## Homo sapiens KLHL31 (Kelch-like protein 31)

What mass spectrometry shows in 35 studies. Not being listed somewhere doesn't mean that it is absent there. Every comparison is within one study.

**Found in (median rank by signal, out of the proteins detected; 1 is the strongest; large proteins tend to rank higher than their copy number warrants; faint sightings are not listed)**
• soleus muscle [#1200 of 3600 (1 study)]
• type 2 skeletal muscle fibers [#980 of 1900 (1 study)]
• skeletal muscle [#1200 of 2700 (9 studies, middle half 1100 to 1600)]
• heart left ventricle [#2000 of 5500 (3 studies, 1600 to 2000)]
• type 1 skeletal muscle fibers [#1200 of 1900 (1 study)]
• left ventricle myocardium [#1600 of 2700 (2 studies, 1500 to 1700)]
• left ventricle [#2300 of 5600 (4 studies, 1700 to 3100)]
• myocardium [#2400 of 6000 (1 study)]
• skeletal muscle fibers [#1500 of 2200 (1 study)]
• heart [#2100 of 4300 (2 studies, 1600 to 2700)]
• interventricular septum [#2800 of 5400 (1 study)]
• right atrium [#2900 of 5200 (2 studies, 2600 to 3300)]
• left atrium [#3200 of 5300 (1 study)]
• iPSC-derived cardiomyocytes [#3600 of 6000 (1 study)]

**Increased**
• rosiglitazone vs solvent control, in adipocytes differentiated in culture from stromal vascular fraction cells of human subcutaneous adipose tissue: quantified only in rosiglitazone (n=7)
• testosterone, follistatin and myokine cocktail combined vs untreated, in human embryonic stem cell-derived skeletal muscle myotubes (GENEA016 line) differentiated in culture: 1.7x (n=3)
• follistatin vs untreated, in human embryonic stem cell-derived skeletal muscle myotubes (GENEA016 line) differentiated in culture: 1.8x (n=3)
• day 60 vs day 5 of maturation, wild type, in human iPSC-derived cardiomyocytes: quantified only in WT day 60 flat (n=3)
• PMA (96 h) vs untreated, in human MO3.13 oligodendroglial cell line: quantified only in PMA 96 h (n=3)
• PMA vs untreated, in human MO3.13 oligodendroglial cell line: 28x (n=3)
• IGF1 supplementation vs none, day 5 of differentiation, in primary human myotubes differentiated in culture from skeletal muscle myoblasts in serum-free medium: 1.9x (n=4)
• IGF1 supplementation vs none, day 8 of differentiation, in primary human myotubes differentiated in culture from skeletal muscle myoblasts in serum-free medium: 2.2x (n=4)
• rosiglitazone vs DMSO (4 days), in in vitro differentiated human SGBS adipocytes: 4x (n=4)
• 10 µM TBBPS vs DMSO (4 days), in in vitro differentiated human SGBS adipocytes: 4.3x (n=4)
• 10 µM TCBPS vs DMSO (4 days), in in vitro differentiated human SGBS adipocytes: 3.9x (n=4)
• rosiglitazone vs DMSO (8 days), in in vitro differentiated human SGBS adipocytes: 5.4x (n=3); this study has 2 more such comparisons

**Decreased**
• influenza A virus infection (18 h) vs mock, in human A549 cells: 1.8x (n=3)
• non-peripartum cardiomyopathy vs healthy donors, in left ventricular myocardium of adult women: 1.3x (n=4)
• HFrEF without right ventricular dysfunction vs non-failing donor hearts, in right ventricular myocardium of human hearts: 2.1x (n=10)
• HFrEF with right ventricular dysfunction vs non-failing donor hearts, in right ventricular myocardium of human hearts: 1.9x (n=10)
• 10 µM TBBPA vs DMSO (8 days), in in vitro differentiated human SGBS adipocytes: quantified only in DMSO 8 days (n=4)
• 10 µM TCBPA vs DMSO (8 days), in in vitro differentiated human SGBS adipocytes: 4.1x (n=4)
• 14 days of knee-brace immobilization vs baseline, in vastus lateralis muscle of healthy young men: 1.7x (n=18)